**ADK (Adenosine kinase), Gallus gallus [A0A1D5NZY6]**

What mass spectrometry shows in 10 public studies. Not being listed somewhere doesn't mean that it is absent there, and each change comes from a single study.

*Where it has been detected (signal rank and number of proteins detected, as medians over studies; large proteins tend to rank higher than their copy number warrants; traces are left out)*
liver | no. 230 of 3300 (2 studies, 170 to 290)
bursa of Fabricius (Gallus gallus with Reticuloendotheliosis virus) | no. 660 of 5600 (1 study)
skeletal muscle | no. 380 of 1000 (1 study)
DT40 cells | no. 840 of 5100 (2 studies, 830 to 860)
chondrogenic micromass culture | no. 1000 of 5900 (1 study)
midbrain | no. 1300 of 5800 (1 study)
brain | no. 1600 of 6300 (1 study)
embryonic fibroblasts | no. 1300 of 2300 (1 study)

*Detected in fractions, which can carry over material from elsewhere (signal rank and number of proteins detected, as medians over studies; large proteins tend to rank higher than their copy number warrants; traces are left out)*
DT40 cells, chromatin | no. 1200 of 5700 (1 study)

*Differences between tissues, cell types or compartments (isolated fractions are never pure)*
migrasomes (collagen) vs cell body — Gallus gallus embryo cells — 1.7× lower (n=3)
migrasomes (trypsin) vs cell body — Gallus gallus embryo cells — 1.6× lower (n=2)